## yrkL (Uncharacterized NAD(P)H oxidoreductase YrkL), Bacillus subtilis

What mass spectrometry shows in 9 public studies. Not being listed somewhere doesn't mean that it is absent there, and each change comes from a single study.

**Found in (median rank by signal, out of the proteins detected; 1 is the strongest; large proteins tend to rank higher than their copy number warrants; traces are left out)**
* spores [rank 440 of 1300 (1 study)]
* spores and germinating cells [rank 560 of 1500 (1 study)]
* pellicle biofilm [rank 790 of 2500 (1 study)]
* cultured cells [rank 780 of 1700 (5 studies, 700 to 1500)]

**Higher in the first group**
* 75 g/L surfactin (10 min) vs untreated, in Bacillus subtilis strain 168 (KM0) cells grown in mineral salt medium: 1.6× (n=3)
* 3% ethanol (60 min) vs untreated, in Bacillus subtilis PY79 wild-type cells: 1.9× (n=3)
* 3% ethanol (60 min) vs untreated, in stressosome deletion strain, in Bacillus subtilis PY79 cells with clean deletion of rsbRA-rsbS and all other stressosome components: 2.3× (n=3)
* 3% ethanol (60 min) vs untreated, in rsbRA/rsbS stop-codon strain, in Bacillus subtilis PY79 cells with stop codons in rsbRA and rsbS and deletion of other stressosome components: 1.9× (n=3)